I79_025923 – Adenylate kinase 2, mitochondrial in Cricetulus griseus

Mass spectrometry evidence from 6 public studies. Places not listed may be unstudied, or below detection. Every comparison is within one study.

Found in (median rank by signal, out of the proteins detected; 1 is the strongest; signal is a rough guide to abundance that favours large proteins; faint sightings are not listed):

CHO-K1 cells	no. 830 of 3700 (4 studies, 200 to 2200)
CHO-K1GS cells	no. 2600 of 4700 (1 study)

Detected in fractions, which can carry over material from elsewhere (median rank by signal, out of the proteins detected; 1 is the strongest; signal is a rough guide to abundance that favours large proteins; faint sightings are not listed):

CHO cells, subcellular fractions pooled	no. 490 of 4600 (1 study)
CHO cells, culture medium	no. 430 of 1400 (1 study)